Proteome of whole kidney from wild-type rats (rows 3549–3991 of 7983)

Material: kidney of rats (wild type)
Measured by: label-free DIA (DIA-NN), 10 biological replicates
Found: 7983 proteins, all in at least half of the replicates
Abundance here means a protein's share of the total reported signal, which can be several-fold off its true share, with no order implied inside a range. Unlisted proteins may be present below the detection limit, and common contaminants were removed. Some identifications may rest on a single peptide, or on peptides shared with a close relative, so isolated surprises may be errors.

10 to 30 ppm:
A0A096MJW3
Aamdc (Mth938 domain-containing protein)
Abca2 (ATP-binding cassette sub-family A member 2)
Abcf3 (ATP-binding cassette sub-family F member 3)
Abhd12 (Lysophosphatidylserine lipase ABHD12)
Abhd4 ((Lyso)-N-acylphosphatidylethanolamine lipase)
Acot3
Acot6
Actr10 (Actin-related protein 10)
Adgrg1 (Adhesion G-protein coupled receptor G1)
Afap1l2 (Actin filament-associated protein 1-like 2)
Afg3l1 (AFG3 (ATPase family gene 3)-like 1)
Agfg2 (ArfGAP with FG repeats 2)
Akap8 (A-kinase anchor protein 8)
Akap9 (A-kinase anchoring protein 9)
Akt1 (RAC-alpha serine/threonine-protein kinase)
Alg2 (Alpha-1,3/1,6-mannosyltransferase ALG2)
Als2 (Alsin)
Angel2 (Angel homolog 2)
Ankhd1
Ankrd13a (Ankyrin repeat domain 13a)
Ano6
Ap1s3 (AP complex subunit sigma)
Arhgap27 (Rho GTPase-activating protein 27)
Arhgef12 (Rho guanine nucleotide exchange factor 12)
Armt1 (Damage-control phosphatase ARMT1)
Arsa (Arylsulfatase A)
Arvcf (Splicing regulator ARVCF)
Asb13 (Ankyrin repeat and SOCS box-containing 13)
Ash2l (ASH2 like histone lysine methyltransferase complex subunit)
Aspscr1 (ASPSCR1 tether for SLC2A4, UBX domain containing)
Atg3 (Ubiquitin-like-conjugating enzyme ATG3)
Atg4c (Cysteine protease)
Atp13a1 (Endoplasmic reticulum transmembrane helix translocase)
Atpaf2 (ATP synthase mitochondrial F1 complex assembly factor 2)
Avl9 (AVL9 cell migration associated)
Babam2 (BRISC and BRCA1-A complex member 2)
Banp
Bcl10 (B-cell lymphoma/leukemia 10)
Becn1 (Beclin-1)
Bet1l (Bet1 golgi vesicular membrane trafficking protein-like)
Brcc3 (Lys-63-specific deubiquitinase BRCC36)
Brox (BRO1 domain-containing protein BROX)
Bsdc1 (BSD domain containing 1)
C1galt1c1 (C1GALT1-specific chaperone 1)
C4bpa (C4b-binding protein alpha chain)
Cab39l (Calcium binding protein 39-like)
Cad (Multifunctional protein CAD)
Calu
Camk2d (Calcium/calmodulin-dependent protein kinase type II subunit delta)
Capn8 (Calpain-8)
Carm1 (Histone-arginine methyltransferase CARM1)
Caskin2 (Caskin-2)
Casp6 (Caspase-6)
Cav2 (Caveolin-2)
Cavin3 (Caveolae-associated protein 3)
Cbr3 (Carbonyl reductase [NADPH] 3)
Cbx5 (Cbx5 protein)
Cc2d1a (Coiled-coil and C2 domain-containing protein 1A)
Cc2d1b (Coiled-coil and C2 domain-containing protein 1B)
Ccdc6 (Coiled-coil domain containing 6)
Cdc27 (Cell division cycle protein 27 homolog)
Cdkn1b (Cyclin-dependent kinase inhibitor 1B)
Cfi (Complement factor I)
Chmp6 (Charged multivesicular body protein 6)
Ciao3 (Cytosolic iron-sulfur assembly component 3)
Cldn19 (Claudin-19)
Cmah (Cytidine monophospho-N-acetylneuraminic acid hydroxylase)
Coa5
Cog2 (Conserved oligomeric Golgi complex subunit 2)
Cog4 (Conserved oligomeric Golgi complex subunit 4)
Commd4 (COMM domain containing 4)
Coq10a (Coenzyme Q-binding protein COQ10 homolog B, mitochondrial)
Coq2 (4-hydroxybenzoate polyprenyltransferase, mitochondrial)
Cox17 (Cytochrome c oxidase copper chaperone)
Csnk1d (Casein kinase I isoform delta)
Cstf3 (Cleavage stimulation factor subunit 3)
Ctc1 (CST complex subunit CTC1)
Ctdsp1 (protein-serine/threonine phosphatase)
Ctr9 (RNA polymerase-associated protein CTR9 homolog)
Cul4a (Cullin-4A)
Cux1 (Protein CASP)
Cyp2a2 (Cytochrome P450 2A2)
Cyp4f1 (Cytochrome P450 4F1)
Cyth2 (Cytohesin-2)
Dars2 (Aspartate--tRNA ligase, mitochondrial)
Dcaf8 (DDB1- and CUL4-associated factor 8)
Dcakd (Dephospho-CoA kinase domain-containing protein)
Dcun1d1
Ddx23 (RNA helicase)
Depdc7 (DEP domain-containing protein 7)
Dhrs7 (Dehydrogenase/reductase 7)
Dio1 (Type I iodothyronine deiodinase)
Dip2b (Disco-interacting protein 2 homolog B)
Dmd (Dystrophin)
Dmxl1 (DmX-like protein 1)
Dmxl2 (Dmx-like 2)
Dnajb12 (DnaJ (Hsp40) homolog, subfamily B, member 12)
Dnajb2 (LOC689593 protein)
Dnajc10 (DnaJ homolog subfamily C member 10)
Dnajc15 (DnaJ heat shock protein family (Hsp40) member C15)
Dnajc7 (DnaJ homolog subfamily C member 7)
Dnajc9 (DnaJ homolog subfamily C member 9)
Dock9 (Dedicator of cytokinesis protein 9)
Dpt (Dermatopontin)
Dram2 (DNA damage-regulated autophagy modulator protein 2)
Drap1 (Dr1-associated corepressor)
Dsp (Desmoplakin)
Dtnbp1 (Dysbindin)
Dtymk (dTMP kinase)
Ebag9 (Receptor-binding cancer antigen expressed on SiSo cells)
Edc4 (Enhancer of mRNA-decapping protein 4)
Egf (Pro-epidermal growth factor)
Eif2b5 (Translation initiation factor eIF2B subunit epsilon)
Eif4g3 (Eukaryotic translation initiation factor 4 gamma, 3)
Elp3 (Elongator complex protein 3)
Elp5 (Elongator complex protein 5)
Emc10 (ER membrane protein complex subunit 10)
Eno2 (Gamma-enolase)
Ergic1 (Endoplasmic reticulum-Golgi intermediate compartment protein)
Ergic3 (Endoplasmic reticulum-Golgi intermediate compartment protein)
Ero1a (ERO1-like protein alpha)
F2 (Prothrombin)
Fam3c (Protein FAM3C)
Fam98a (Protein FAM98A)
Fen1 (Flap endonuclease 1)
Flii (Protein flightless-1 homolog)
Fmc1 (Protein FMC1 homolog)
Fuom (Fucose mutarotase)
Gab1 (GRB2-associated binding protein 1)
Galc (Galactocerebrosidase)
Galnt2 (Polypeptide N-acetylgalactosaminyltransferase)
Gapvd1 (GTPase activating protein and VPS9 domains 1)
Get4 (Sad1 and UNC84 domain containing 1)
Gga2 (Golgi associated, gamma adaptin ear containing, ARF binding protein 2)
Glrx (Glutaredoxin-1)
Glyr1 (Cytokine-like nuclear factor N-PAC)
Golph3 (Golgi phosphoprotein 3)
Gsdmd (Gasdermin D)
Gtf2a1 (Transcription initiation factor IIA subunit 1)
Gtpbp1 (GTP-binding protein 1)
Gtpbp3 (5-taurinomethyluridine-[tRNA] synthase subunit GTPB3, mitochondrial)
Habp4 (Intracellular hyaluronan-binding protein 4)
Hars2 (histidine--tRNA ligase)
Hax1 (HCLS1-associated protein X-1)
Hcls1 (Hematopoietic lineage cell-specific protein)
Hddc2 (5'-deoxynucleotidase HDDC2)
Heatr5b (HEAT repeat-containing protein 5B)
Hectd3 (E3 ubiquitin-protein ligase HECTD3)
Hexim1 (Protein HEXIM1)
Hip1r (Huntingtin interacting protein 1 related)
Hist2h2be
Hnf1b (Hepatocyte nuclear factor 1-beta)
Homer3 (Homer protein homolog 3)
Hscb (Iron-sulfur cluster co-chaperone protein HscB)
Hsdl1 (Inactive hydroxysteroid dehydrogenase-like protein 1)
Hspa4l (Heat shock 70 kDa protein 4L)
Htt (Huntingtin)
Hycc2 (Family with sequence similarity 126, member B)
Igfbp5 (Insulin-like growth factor-binding protein 5)
Igfbp6 (Insulin-like growth factor-binding protein 6)
Ik (Protein Red)
Ilkap (Integrin-linked kinase-associated serine/threonine phosphatase 2C)
Inpp5b (Type II inositol 1,4,5-trisphosphate 5-phosphatase)
Inpp5f (Inositol polyphosphate-5-phosphatase F)
Insr (Insulin receptor)
Iqsec1 (IQ motif and SEC7 domain-containing protein 1)
Irf2bp2
Irgq
Jagn1 (Protein jagunal homolog 1)
Kcmf1
Kdm1a
Kif1c (Kinesin-like protein KIF1C)
Kif3b (Kinesin-like protein)
Kifc3 (Kinesin-like protein)
Lcmt1 ([phosphatase 2A protein]-leucine-carboxy methyltransferase)
Lemd2 (LEM domain containing 2)
Lgals8 (Galectin)
LOC120093108 (Dehydrogenase/reductase SDR family member 7-like)
Lonp2 (Lon protease homolog 2, peroxisomal)
Lpin2 (phosphatidate phosphatase)
Lrrc1 (Leucine-rich repeat-containing protein 1)
Lrrc40 (Leucine rich repeat containing 40)
Lsm14a (Lsm14a protein)
Lsm2 (LSM2 homolog, U6 small nuclear RNA and mRNA degradation associated)
Lzts3 (Leucine zipper tumor suppressor family member 3)
M0RD98
Mapkapk3 (MAP kinase-activated protein kinase 3)
Mark3 (MAP/microtubule affinity-regulating kinase 3)
Mcat (Malonyl-CoA-acyl carrier protein transacylase)
Me3 (Malic enzyme)
Mgat2 (Alpha-1,6-mannosyl-glycoprotein 2-beta-N-acetylglucosaminyltransferase)
Mindy3 (Ubiquitin carboxyl-terminal hydrolase MINDY)
Minpp1 (Multiple inositol polyphosphate phosphatase 1)
Mlxipl (Carbohydrate-responsive element-binding protein)
Mmaa (Metabolism of cobalamin associated A)
Mmab (Metabolism of cobalamin associated B)
Mmrn2 (Multimerin-2)
Mob2 (MOB kinase activator 2)
Mocs3 (Adenylyltransferase and sulfurtransferase MOCS3)
Mon2 (Protein MON2 homolog)
Mpdz (Multiple PDZ domain protein)
Mpp7 (MAGUK p55 subfamily member 7)
Mre11 (Double-strand break repair protein MRE11)
Mrfap1 (MORF4 family-associated protein 1)
Mroh1 (Maestro heat-like repeat family member 1)
Mrpl16 (Large ribosomal subunit protein uL16m)
Mrpl2 (Large ribosomal subunit protein uL2m)
Mrps10
Mrps17
Mrps18a (Mitochondrial ribosomal protein S18A)
Mrps18c (Glycerol-3-phosphate acyltransferase 3)
Mrps26 (Small ribosomal subunit protein mS26)
Mrps33 (Small ribosomal subunit protein mS33)
Mrps9
Mt-nd2 (NADH-ubiquinone oxidoreductase chain 2)
Mtmr1 (phosphatidylinositol-3,5-bisphosphate 3-phosphatase)
Mtmr12 (Myotubularin-related protein 12)
Mtrf1l (Peptide chain release factor 1-like, mitochondrial)
Myl12b (Myosin regulatory light chain 12B)
Naa35 (N-alpha-acetyltransferase 35, NatC auxiliary subunit)
Nat9
Nav2 (Neuron navigator 2)
Nbas (NBAS subunit of NRZ tethering complex)
Ncald (Neurocalcin-delta)
Ndor1 (NADPH-dependent diflavin oxidoreductase 1)
Necap2 (Adaptin ear-binding coat-associated protein 2)
Nek9 (non-specific serine/threonine protein kinase)
Ngfg (Kallikrein-1)
Nox4 (NADPH oxidase 4)
Np4 (Defensin alpha 4)
Nt5dc1 (5'-nucleotidase domain-containing protein 1)
Ntpcr (Nucleoside-triphosphatase, cancer-related)
Nub1 (Negative regulator of ubiquitin-like proteins 1)
Nucb2 (Nucleobindin-2)
Nudcd1
Nudt13 (NAD(P)H pyrophosphatase NUDT13, mitochondrial)
Nudt19 (Acyl-coenzyme A diphosphatase NUDT19)
Nudt3 (Diphosphoinositol polyphosphate phosphohydrolase 1)
Nup133 (Nuclear pore complex protein Nup133)
Nup210 (Nuclear pore membrane glycoprotein 210)
Nup43 (LOC683983 protein)
Nup50 (Nuclear pore complex protein Nup50)
Nup58 (Nucleoporin p58/p45)
Oma1 (Metalloendopeptidase OMA1, mitochondrial)
Osbpl9 (Oxysterol-binding protein)
Paf1 (RNA polymerase II-associated factor 1 homolog)
Paip2 (Polyadenylate-binding protein-interacting protein 2)
Pak1 (Serine/threonine-protein kinase PAK 1)
Parg (Poly(ADP-ribose) glycohydrolase)
Parp14 (Poly [ADP-ribose] polymerase)
Pbrm1 (Polybromo 1)
Pdcl3 (Phosducin-like protein 3)
Pdia5 (Protein disulfide-isomerase A5)
Pdlim2 (PDZ and LIM domain protein 2)
Pdxp (Chronophin)
Pex11a (Peroxisomal membrane protein 11A)
Pgcka1 (PDCD10 and GCKIII kinases-associated protein 1)
Pgm5 (Phosphoglucomutase-like protein 5)
Phldb1 (Pleckstrin homology-like domain, family B, member 1)
Pigk
Pigs (GPI-anchor transamidase component PIGS)
Pip4k2a (Phosphatidylinositol 5-phosphate 4-kinase type-2 alpha)
Pkp3 (Plakophilin-3)
Pkp4 (Plakophilin 4)
Plcb3 (1-phosphatidylinositol 4,5-bisphosphate phosphodiesterase beta-3)
Pld3 (5'-3' exonuclease PLD3)
Plekhb2 (Pleckstrin homology domain containing B2)
Plpp1 (Phospholipid phosphatase 1)
Plrg1 (Pleiotropic regulator 1)
Pm20d2 (Xaa-Arg dipeptidase)
Pofut2 (GDP-fucose protein O-fucosyltransferase 2)
Polr2c (DNA-directed RNA polymerase II subunit RPB3)
Polr2d (RNA polymerase II subunit D)
Polr2i (DNA-directed RNA polymerase subunit)
Ppfibp1 (PPFIA binding protein 1)
Ppfibp2 (PPFIA binding protein 2)
Ppig (Peptidyl-prolyl cis-trans isomerase G)
Ppp1r12b (Protein phosphatase 1 regulatory subunit)
Ppp1r18 (RGD1309543 protein)
Ppp2r5b (Serine/threonine-protein phosphatase 2A 56 kDa regulatory subunit beta isoform)
Ppp2r5d (Serine/threonine-protein phosphatase 2A 56 kDa regulatory subunit)
Ppp6r1
Praf2 (PRA1 family protein)
Prkab1 (5'-AMP-activated protein kinase subunit beta-1)
Prpf3 (Pre-mRNA processing factor 3)
Prx (Periaxin)
Ptar1 (Protein prenyltransferase alpha subunit repeat containing 1)
Pten (Phosphatidylinositol 3,4,5-trisphosphate 3-phosphatase and dual-specificity protein phosphatase PTEN)
Ptges (Prostaglandin E synthase)
Ptpn12 (Tyrosine-protein phosphatase non-receptor type 12)
Ptprc (Receptor-type tyrosine-protein phosphatase C)
Ptprf (Receptor-type tyrosine-protein phosphatase F)
Ptprg (protein-tyrosine-phosphatase)
Ptprj (protein-tyrosine-phosphatase)
Ptrhd1 (peptidyl-tRNA hydrolase)
Pxdn (Peroxidasin)
Rab19 (Ras-related protein Rab-19)
Rab3gap2 (Rab3 GTPase-activating protein non-catalytic subunit)
Rabggtb (Geranylgeranyl transferase type-2 subunit beta)
Ralgapb (Ral GTPase-activating protein subunit beta)
Rap1gap2 (RAP1 GTPase activating protein 2)
Rbm26 (RNA binding motif protein 26)
Rbms1 (RNA-binding motif, single-stranded-interacting protein 1)
Rcc1l (RCC1-like G exchanging factor-like protein)
Rcn3 (Reticulocalbin-3)
Rexo4 (RNA exonuclease 4)
Rhod (Ras homolog family member D)
Rhpn1
Ripk4 (Receptor-interacting serine/threonine-protein kinase 4)
Rnf25 (Ring finger protein 25)
Rnps1 (RNA-binding protein with serine-rich domain 1)
Rock1 (Rho-associated protein kinase 1)
Rprd1a (Regulation of nuclear pre-mRNA domain-containing protein 1A)
Rps29 (Small ribosomal subunit protein uS14)
Rraga (Ras-related GTP-binding protein A)
Rrp7a (Ribosomal RNA-processing protein 7 homolog A)
Rwdd4 (RWD domain-containing protein 4)
S100g (Protein S100-G)
Samhd1 (Deoxynucleoside triphosphate triphosphohydrolase SAMHD1)
Sart3 (Spliceosome associated factor 3, U4/U6 recycling protein)
Sbno1 (Protein strawberry notch homolog 1)
Scfd1 (Sec1 family domain-containing protein 1)
Sclt1 (Sodium channel and clathrin linker 1)
Sdf4 (45 kDa calcium-binding protein)
Sec62 (Translocation protein SEC62)
Serinc1 (Serine incorporator 1)
Serpina3m (Serpin family A member 3M)
Sestd1 (SEC14 domain and spectrin repeat-containing protein 1)
Sh3glb2 (Endophilin-B2)
Sh3tc1 (SH3 domain and tetratricopeptide repeats 1)
Sh3tc2 (SH3 domain and tetratricopeptide repeats 2)
Sipa1l3 (Signal-induced proliferation-associated 1 like 3)
Slc13a1 (Solute carrier family 13 member 1)
Slc22a13 (Solute carrier family 22 member 13)
Slc22a4 (Solute carrier family 22 member 4)
Slc22a7 (Solute carrier family 22 member 7)
Slc25a30 (Kidney mitochondrial carrier protein 1)
Slc25a36 (Solute carrier family 25 member 36)
Slc25a42 (Mitochondrial coenzyme A transporter SLC25A42)
Slc27a4 (Arachidonate--CoA ligase)
Slc35a1 (Solute carrier family 35 member A1)
Slc35a3 (UDP-N-acetylglucosamine transporter)
Slc7a9 (b(0,+)-type amino acid transporter 1)
Slc9a8 (Sodium/hydrogen exchanger 8)
Smagp (Small cell adhesion glycoprotein)
Smarca5
Smarce1 (SWI/SNF-related matrix-associated actin-dependent regulator of chromatin subfamily E member 1)
Smchd1 (Structural maintenance of chromosomes flexible hinge domain containing 1)
Snf8 (Vacuolar-sorting protein SNF8)
Snx29 (Sorting nexin 29)
Snx7 (RCG28719)
Sowahb (Sosondowah ankyrin repeat domain family member B)
Sp100 (SP100 nuclear antigen)
Sparc (SPARC)
Spata13 (Spermatogenesis associated 13)
Spon1 (Spondin-1)
Spta1 (Spectrin alpha chain, erythrocytic 1)
Srr (Serine racemase)
St14 (Suppressor of tumorigenicity 14 protein homolog)
Stat2 (Signal transducer and activator of transcription)
Stat5a (Signal transducer and activator of transcription 5A)
Steap4 (Metalloreductase STEAP4)
Stk4 (Serine/threonine-protein kinase 4)
Strip1 (Striatin-interacting protein 1)
Stub1 (E3 ubiquitin-protein ligase CHIP)
Stx17 (Syntaxin-17)
Stx18 (Syntaxin-18)
Stx2 (Syntaxin-2)
Sun2 (Sad1 and UNC84 domain containing 2)
Supt16h (FACT complex subunit)
Susd3 (Sushi domain containing 3)
Syngr1 (Synaptogyrin-1)
Szrd1 (SUZ RNA-binding domain-containing)
Tacc1 (Transforming, acidic coiled-coil containing protein 1)
Tax1bp3 (Tax1-binding protein 3)
Tbc1d9b (TBC1 domain family member 9B)
Tbcc (Tubulin folding cofactor C)
Tbl1xr1 (F-box-like/WD repeat-containing protein TBL1XR1)
Tep1 (Telomerase protein component 1)
Tes (Testin)
Thap4 (Peroxynitrite isomerase THAP4)
Thoc2 (THO complex subunit 2)
Thoc3
Thumpd1 (THUMP domain containing 1)
Timm23 (Mitochondrial import inner membrane translocase subunit Tim23)
Timp3 (Metalloproteinase inhibitor 3)
Tm7sf2
Tmbim6 (Bax inhibitor 1)
Tmem120a (Transmembrane protein 120A)
Tmem143 (Transmembrane protein 143)
Tmem160
Tmem87a (Transmembrane protein 87A)
Tmtc3 (dolichyl-phosphate-mannose--protein mannosyltransferase)
Tp53rka (non-specific serine/threonine protein kinase)
Tpcn1 (Two pore calcium channel protein 1)
Tprkb (EKC/KEOPS complex subunit TPRKB)
Trappc5 (Trafficking protein particle complex subunit 5)
Trip11 (Thyroid hormone receptor interactor 11)
Tspan31 (Tetraspanin-31)
Ttc1 (Tetratricopeptide repeat protein 1)
Ttc39b (Tetratricopeptide repeat protein 39B)
Tvp23b (Golgi apparatus membrane protein TVP23 homolog)
Txlng (Taxilin gamma)
Txndc9 (Thioredoxin domain-containing protein 9)
Tysnd1 (Peroxisomal leader peptide-processing protease)
U2surp (U2 snRNP-associated SURP domain containing)
Ubac2 (Ubiquitin-associated domain-containing protein 2)
Ube2h (Ubiquitin-conjugating enzyme E2 H)
Ube2r2 (E2 ubiquitin-conjugating enzyme)
Ube3a (Ubiquitin-protein ligase E3A)
Ubxn7 (UBX domain-containing protein 7)
Uck1 (Uridine-cytidine kinase)
Ufsp2 (Ufm1-specific protease 2)
Unc119b (Malectin)
Upf2 (UPF2, regulator of nonsense mediated mRNA decay)
Uprt
Uqcc1 (Ubiquinol-cytochrome c reductase complex assembly factor 1)
Vasn (Vasorin)
Vps13a (Vacuolar protein sorting 13 homolog A)
Vps39 (VPS39 subunit of HOPS complex)
Vps45 (Vacuolar protein sorting-associated protein 45)
Vps50 (Syndetin)
Vps51 (Vacuolar protein sorting-associated protein 51 homolog)
Vps8 (VPS8 subunit of CORVET complex)
Wdr12 (Ribosome biogenesis protein WDR12)
Wdr13 (WD repeat domain 13)
Wdr20 (WD repeat domain 20)
Wdr7 (WD repeat-containing protein 7)
Wdr81 (WD repeat-containing protein 81)
Wnk1 (Serine/threonine-protein kinase WNK1)
Wwp1 (E3 ubiquitin-protein ligase)
Xpot
Yars2 (Tyrosine--tRNA ligase, mitochondrial)
Yes1 (Tyrosine-protein kinase Yes)
Zc3h15 (Zinc finger CCCH domain-containing protein 15)
Zc3h18 (Zinc finger CCCH domain-containing protein 18)
Zc3h7b (Zinc finger CCCH-type containing 7B)
Zc3hav1 (Zinc finger CCCH-type antiviral protein 1)
Zdhhc5 (Palmitoyltransferase ZDHHC5)
Zfp706 (Zinc finger protein 706)
Zfyve26 (Zinc finger FYVE domain-containing protein 26)
Zg16 (Zymogen granule membrane protein 16)